# Rattus norvegicus Lrrc23 Leucine-rich repeat-containing protein 23 [G3V9K7]

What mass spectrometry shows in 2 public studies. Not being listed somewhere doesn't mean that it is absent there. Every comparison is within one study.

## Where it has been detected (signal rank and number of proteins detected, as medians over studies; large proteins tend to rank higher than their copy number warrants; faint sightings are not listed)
- ependymal cells [#790 of 1100 (1 study)]
- testis [#2600 of 5600 (1 study)]

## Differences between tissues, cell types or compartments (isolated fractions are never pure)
- Rattus norvegicus | testis vs kidney | quantified only in testis (n=4)